Ribosomal protein L22-like 2 (Rpl22l2), Rattus norvegicus

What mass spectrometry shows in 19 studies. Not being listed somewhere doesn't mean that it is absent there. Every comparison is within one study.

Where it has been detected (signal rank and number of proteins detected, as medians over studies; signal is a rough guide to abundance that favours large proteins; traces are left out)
* INS-1 cells	rank 140 of 5000 (1 study)
* cultured neuronal cells	rank 160 of 6300 (1 study)
* INS-1E cells	rank 520 of 10000 (1 study)
* RCS cells	rank 550 of 3400 (1 study)
* right atrium	rank 1100 of 5700 (1 study)
* ovary	rank 730 of 2400 (1 study)
* cardiac fibroblasts	rank 1000 of 2800 (1 study)
* astrocytes	rank 1300 of 3700 (1 study)
* brain	rank 1900 of 3900 (1 study)
* medial prefrontal cortex	rank 2200 of 4500 (1 study)
* liver	rank 2200 of 4100 (3 studies, 1300 to 2500)
* hippocampus	rank 2400 of 4600 (2 studies, 2000 to 2800)
* frontal cortex	rank 3000 of 6700 (1 study)
* cortical neurons	rank 2500 of 4700 (1 study)
* nucleus accumbens	rank 2600 of 4600 (1 study)
* medial amygdala	rank 2800 of 4500 (1 study)

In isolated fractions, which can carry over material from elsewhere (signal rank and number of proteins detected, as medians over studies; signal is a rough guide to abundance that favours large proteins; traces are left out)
* INS-1E cells, nucleus	rank 410 of 9300 (1 study)
* INS-1E cells, membranes	rank 440 of 9300 (1 study)
* brain, synaptic vesicles	rank 680 of 3200 (1 study)
* INS-1E cells, cytoplasm	rank 1200 of 6800 (1 study)

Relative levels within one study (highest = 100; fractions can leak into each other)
* fractions of INS-1E cells: nucleus 100, membranes 55, whole 48, cytoplasm 19

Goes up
* hearts of young Sprague-Dawley rats, males and females pooled | doxorubicin vs saline | 4.5-fold (n=6)

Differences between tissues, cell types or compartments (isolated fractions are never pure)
* Rattus norvegicus | cardiac fibroblasts vs cardiomyocytes | 2.8-fold lower (n=3)
* Rattus norvegicus INS-1E cells | cytoplasm vs total lysate | 3-fold lower (n=3)
* Rattus norvegicus INS-1E cells | nucleus vs total lysate | 2-fold higher (n=3)